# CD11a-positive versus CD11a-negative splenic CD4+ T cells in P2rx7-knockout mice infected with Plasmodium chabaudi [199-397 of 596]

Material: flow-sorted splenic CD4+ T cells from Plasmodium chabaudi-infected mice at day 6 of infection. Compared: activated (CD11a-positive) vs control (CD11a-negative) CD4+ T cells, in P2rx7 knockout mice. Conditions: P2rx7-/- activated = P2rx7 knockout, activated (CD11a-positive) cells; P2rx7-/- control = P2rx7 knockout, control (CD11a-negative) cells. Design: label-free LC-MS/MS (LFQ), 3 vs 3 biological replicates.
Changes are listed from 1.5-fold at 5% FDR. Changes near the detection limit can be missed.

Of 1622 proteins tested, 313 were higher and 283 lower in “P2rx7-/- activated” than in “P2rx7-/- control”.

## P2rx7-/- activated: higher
gene,description,fold,consistent_replicates
Ipo5,Importin-5,2.5x,3/3
Ctsb,Cathepsin B,2.5x,3/3
Lgals1,Galectin-1,2.5x,3/3
B4galnt1,"Beta-1,4 N-acetylgalactosaminyltransferase 1",2.5x,3/3
Shmt2,"Serine hydroxymethyltransferase, mitochondrial",2.4x,3/3
Lrba,Lipopolysaccharide-responsive and beige-like anchor protein,2.4x,3/3
Adgre5,Adhesion G protein-coupled receptor E5,2.4x,3/3
Upf1,Regulator of nonsense transcripts 1,2.4x,3/3
Nup50,Nuclear pore complex protein Nup50,2.4x,3/3
Ybx1,Y-box-binding protein 1,2.4x,3/3
Caprin1,Caprin-1,2.3x,3/3
Psmd6,26S proteasome non-ATPase regulatory subunit 6,2.3x,3/3
Gars1,Glycine--tRNA ligase,2.3x,3/3
Nfkb2,Nuclear factor NF-kappa-B p100 subunit,2.3x,3/3
Itgb2,Integrin beta-2,2.3x,3/3
Tubb4b/Tubb4a,Tubulin beta-4B chain,2.3x,3/3
Nop2,28S rRNA (cytosine-C(5))-methyltransferase,2.2x,3/3
Itgal,Integrin alpha-L,2.2x,3/3
Hsp90aa1,Heat shock protein HSP 90-alpha,2.2x,3/3
Atp2a2,Sarcoplasmic/endoplasmic reticulum calcium ATPase 2,2.2x,3/3
Erp44,Endoplasmic reticulum resident protein 44,2.2x,3/3
Pfkp,"ATP-dependent 6-phosphofructokinase, platelet type",2.2x,3/3
Fasn,Fatty acid synthase,2.2x,3/3
Txn,Thioredoxin,2.1x,3/3
Rap1a,Ras-related protein Rap-1A,2.1x,3/3
Nucb1,Nucleobindin-1,2.1x,3/3
Pa2g4,Proliferation-associated protein 2G4,2.1x,3/3
Rps29,Small ribosomal subunit protein uS14,2.1x,3/3
Shmt1,"Serine hydroxymethyltransferase, cytosolic",2.1x,3/3
Lap3,Cytosol aminopeptidase,2.1x,3/3
Kpna3,Importin subunit alpha-4,2.1x,3/3
Ddx3x/D1Pas1,ATP-dependent RNA helicase DDX3X,2.1x,3/3
Ndufa7,NADH dehydrogenase [ubiquinone] 1 alpha subcomplex subunit 7,2.1x,2/2
Eef1b,Elongation factor 1-beta,2.1x,3/3
Rab8b,Ras-related protein Rab-8B,2.1x,3/3
Ogt,UDP-N-acetylglucosamine--peptide N-acetylglucosaminyltransferase 110 kDa subunit,2x,3/3
Rangap1,Ran GTPase-activating protein 1,2x,3/3
Rfc5,Replication factor C subunit 5,2x,3/3
Tm9sf2,Transmembrane 9 superfamily member 2,2x,3/3
Ckap5,Cytoskeleton-associated protein 5,2x,3/3
Gart,Trifunctional purine biosynthetic protein adenosine-3,2x,3/3
Btf3,Transcription factor BTF3,2x,3/3
Tpm4,Tropomyosin alpha-4 chain,2x,3/3
Rpl36a,Large ribosomal subunit protein eL42,2x,3/3
Hyou1,Hypoxia up-regulated protein 1,2x,3/3
Serbp1,SERPINE1 mRNA-binding protein 1,2x,3/3
Eif4e,Eukaryotic translation initiation factor 4E,2x,3/3
Idi1,Isopentenyl-diphosphate Delta-isomerase 1,2x,3/3
Rnh1,Ribonuclease inhibitor,2x,3/3
Rps17,Small ribosomal subunit protein eS17,2x,3/3
Bzw1,eIF5-mimic protein 2,1.9x,3/3
Eef1g,Elongation factor 1-gamma,1.9x,3/3
Picalm,Phosphatidylinositol-binding clathrin assembly protein,1.9x,3/3
Ubap2l,Ubiquitin-associated protein 2-like,1.9x,3/3
Qars1,Glutamine--tRNA ligase,1.9x,3/3
Eif4g1,Eukaryotic translation initiation factor 4 gamma 1,1.9x,3/3
Prep,Prolyl endopeptidase,1.9x,3/3
Aimp2,Aminoacyl tRNA synthase complex-interacting multifunctional protein 2,1.9x,3/3
Pabpc1,Polyadenylate-binding protein 1,1.9x,3/3
Oat,"Ornithine aminotransferase, mitochondrial",1.9x,3/3
Pgam1,Phosphoglycerate mutase 1,1.9x,3/3
Impdh2,Inosine-5'-monophosphate dehydrogenase 2,1.9x,3/3
Rps13,Small ribosomal subunit protein uS15,1.9x,3/3
Rab27a,Ras-related protein Rab-27A,1.9x,3/3
Iars1,"Isoleucine--tRNA ligase, cytoplasmic",1.9x,3/3
Sh3bgrl,Adapter Sh3bgrl,1.8x,3/3
Casp3,Caspase-3,1.8x,3/3
Gmps,GMP synthase [glutamine-hydrolyzing],1.8x,3/3
Vbp1,Prefoldin subunit 3,1.8x,3/3
Atp5mg,"ATP synthase F(0) complex subunit g, mitochondrial",1.8x,3/3
Gspt1,Eukaryotic peptide chain release factor GTP-binding subunit ERF3A,1.8x,3/3
Hsph1,Heat shock protein 105 kDa,1.8x,3/3
Rpl34,Large ribosomal subunit protein eL34,1.8x,3/3
Cab39,Calcium-binding protein 39,1.8x,3/3
Trap1,"Heat shock protein 75 kDa, mitochondrial",1.8x,3/3
Phgdh,D-3-phosphoglycerate dehydrogenase,1.8x,3/3
Rps19,Small ribosomal subunit protein eS19,1.8x,3/3
Rpl28,Large ribosomal subunit protein eL28,1.8x,3/3
Nudc,Nuclear migration protein nudC,1.8x,3/3
Rtf2,Replication termination factor 2,1.8x,2/2
Tradd,Tumor necrosis factor receptor type 1-associated DEATH domain protein,1.8x,3/3
P4hb,Protein disulfide-isomerase,1.8x,3/3
Tpt1,Translationally-controlled tumor protein,1.8x,3/3
Rpl19,Large ribosomal subunit protein eL19,1.8x,3/3
Psmd1,26S proteasome non-ATPase regulatory subunit 1,1.8x,3/3
Eif2s2,Eukaryotic translation initiation factor 2 subunit 2,1.8x,3/3
Rpl31,Large ribosomal subunit protein eL31,1.8x,3/3
Ifih1,Interferon-induced helicase C domain-containing protein 1,1.8x,3/3
Mthfd1,"C-1-tetrahydrofolate synthase, cytoplasmic",1.8x,3/3
Nolc1,Nucleolar and coiled-body phosphoprotein 1,1.8x,3/3
Pbdc1,Protein PBDC1,1.8x,3/3
Cat,Catalase,1.8x,3/3
Eef1d,Elongation factor 1-delta,1.8x,3/3
Adprh,ADP-ribosylhydrolase ARH1,1.8x,3/3
Hnrnpa1,Heterogeneous nuclear ribonucleoprotein A1,1.8x,3/3
Fen1,Flap endonuclease 1,1.8x,3/3
Lpxn,Leupaxin,1.8x,3/3
Afg2a/Katnal2,ATPase family gene 2 protein homolog A,1.7x,3/3
Adss2,Adenylosuccinate synthetase isozyme 2,1.7x,3/3
Snd1,Staphylococcal nuclease domain-containing protein 1,1.7x,3/3

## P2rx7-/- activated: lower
symbol,protein_name,fold,consistent_replicates
Evl,Ena/VASP-like protein,2.5x,3/3
Acat1,"Acetyl-CoA acetyltransferase, mitochondrial",2.5x,3/3
Esyt2,Extended synaptotagmin-2,2.5x,3/3
Sub1,Activated RNA polymerase II transcriptional coactivator p15,2.5x,3/3
Stk24,Serine/threonine-protein kinase 24,2.5x,3/3
Spr,Sepiapterin reductase,2.5x,3/3
Lypla2,Acyl-protein thioesterase 2,2.5x,3/3
Ube2i,SUMO-conjugating enzyme UBC9,2.5x,3/3
Adh5,Alcohol dehydrogenase class-3,2.4x,3/3
Park7,Parkinson disease protein 7 homolog,2.4x,3/3
Il16,Pro-interleukin-16,2.4x,3/3
Taldo1,Transaldolase,2.4x,3/3
Lgals9,Galectin-9,2.4x,3/3
Hadh,"Hydroxyacyl-coenzyme A dehydrogenase, mitochondrial",2.4x,3/3
Msn,Moesin,2.4x,3/3
Zranb2,Zinc finger Ran-binding domain-containing protein 2,2.4x,3/3
Sri,Sorcin,2.4x,3/3
Pik3r1,Phosphatidylinositol 3-kinase regulatory subunit alpha,2.4x,3/3
H1-2,Histone H1.2,2.3x,3/3
Vrk3,Serine/threonine-protein kinase VRK3,2.3x,2/2
Selenoh,Selenoprotein H,2.3x,3/3
Lasp1,LIM and SH3 domain protein 1,2.3x,3/3
Pnkp,Bifunctional polynucleotide phosphatase/kinase,2.3x,3/3
Fbl,rRNA 2'-O-methyltransferase fibrillarin,2.3x,3/3
Nhp2,H/ACA ribonucleoprotein complex subunit 2,2.3x,3/3
Tiprl,TIP41-like protein,2.2x,3/3
Mri1,Methylthioribose-1-phosphate isomerase,2.2x,3/3
Zbp1,Z-DNA-binding protein 1,2.2x,3/3
Sh3bgrl3,SH3 domain-binding glutamic acid-rich-like protein 3,2.2x,3/3
Arhgap45,Rho GTPase-activating protein 45,2.2x,3/3
Ctps2,CTP synthase 2,2.2x,3/3
Tnfaip8l2,Tumor necrosis factor alpha-induced protein 8-like protein 2,2.2x,3/3
Hdgf,Hepatoma-derived growth factor,2.2x,3/3
Vps25,Vacuolar protein-sorting-associated protein 25,2.2x,2/2
Pura,Transcriptional activator protein Pur-alpha,2.2x,3/3
Sun2,SUN domain-containing protein 2,2.2x,3/3
Nop58,Nucleolar protein 58,2.2x,3/3
Stk4,Serine/threonine-protein kinase 4,2.2x,3/3
Glud1,"Glutamate dehydrogenase 1, mitochondrial",2.2x,3/3
Cast,Calpastatin,2.2x,3/3
Cd3d,T-cell surface glycoprotein CD3 delta chain,2.1x,3/3
Arhgdib,Rho GDP-dissociation inhibitor 2,2.1x,3/3
Cotl1,Coactosin-like protein,2.1x,3/3
Mtap,S-methyl-5'-thioadenosine phosphorylase,2.1x,3/3
Timm8a1,Mitochondrial import inner membrane translocase subunit Tim8 A,2.1x,3/3
Dgka,Diacylglycerol kinase alpha,2.1x,3/3
Sarnp,SAP domain-containing ribonucleoprotein,2.1x,3/3
Sap18,Histone deacetylase complex subunit SAP18,2.1x,3/3
Pebp1,Phosphatidylethanolamine-binding protein 1,2.1x,3/3
Tcof1,Treacle protein,2.1x,3/3
Anp32a,Acidic leucine-rich nuclear phosphoprotein 32 family member A,2.1x,3/3
Prkd2,Serine/threonine-protein kinase D2,2.1x,3/3
Sart3,"Spliceosome associated factor 3, U4/U6 recycling protein",2.1x,3/3
Rps6ka3,Ribosomal protein S6 kinase alpha-3,2x,3/3
Grhpr,Glyoxylate reductase/hydroxypyruvate reductase,2x,2/2
H4c1,Histone H4,2x,3/3
Hsd17b10,3-hydroxyacyl-CoA dehydrogenase type-2,2x,3/3
Tecpr1,Tectonin beta-propeller repeat-containing protein 1,2x,2/2
Tfam,"Transcription factor A, mitochondrial",2x,3/3
Cnp,"2',3'-cyclic-nucleotide 3'-phosphodiesterase",2x,3/3
Dkc1,H/ACA ribonucleoprotein complex subunit DKC1,2x,3/3
Ago2,Protein argonaute-2,2x,3/3
Add3,Gamma-adducin,2x,3/3
Psme2,Proteasome activator complex subunit 2,2x,3/3
Lsm6,U6 snRNA-associated Sm-like protein LSm6,2x,3/3
Bacc1,BPTF-associated chromatin complex component 1,2x,3/3
Aldh9a1,4-trimethylaminobutyraldehyde dehydrogenase,2x,3/3
Dr1,Protein Dr1,2x,2/2
H1-0,Histone H1.0,2x,3/3
Glo1,Lactoylglutathione lyase,1.9x,3/3
Ywhaz,14-3-3 protein zeta/delta,1.9x,3/3
Kbtbd11,Kelch repeat and BTB domain-containing protein 11,1.9x,3/3
Isoc1,Isochorismatase domain-containing protein 1,1.9x,3/3
Sf3b4,Splicing factor 3B subunit 4,1.9x,3/3
Pdcd10,Programmed cell death protein 10,1.9x,3/3
Ablim1,Actin-binding LIM protein 1,1.9x,3/3
Lsm8,U6 snRNA-associated Sm-like protein LSm8,1.9x,3/3
H3c2,Histone H3.2,1.9x,3/3
Slc25a11,Mitochondrial 2-oxoglutarate/malate carrier protein,1.9x,3/3
Mtarc2,Mitochondrial amidoxime reducing component 2,1.9x,3/3
Suclg1,"Succinate--CoA ligase [ADP/GDP-forming] subunit alpha, mitochondrial",1.9x,3/3
Coro1a,Coronin-1A,1.9x,3/3
Adk,Adenosine kinase,1.9x,3/3
Limd2,LIM domain-containing protein 2,1.9x,3/3
Fkbp1a,Peptidyl-prolyl cis-trans isomerase FKBP1A,1.9x,3/3
Impa1,Inositol monophosphatase 1,1.8x,3/3
Anxa11,Annexin A11,1.8x,3/3
Psip1,PC4 and SFRS1-interacting protein,1.8x,3/3
Ets1,Protein C-ets-1,1.8x,2/2
Ddx39b,Spliceosome RNA helicase Ddx39b,1.8x,3/3
Q9D937,Uncharacterized protein C11orf98 homolog,1.8x,2/2
Tbca,Tubulin-specific chaperone A,1.8x,3/3
Dcps,m7GpppX diphosphatase,1.8x,3/3
Cmpk1,UMP-CMP kinase,1.8x,3/3
Sec31b,Protein transport protein Sec31B,1.8x,3/3
Rad23a,UV excision repair protein RAD23 homolog A,1.8x,3/3
Lbr,Delta(14)-sterol reductase LBR,1.8x,3/3
Tmsb4x,Thymosin beta-4,1.8x,3/3
Nop56,Nucleolar protein 56,1.8x,3/3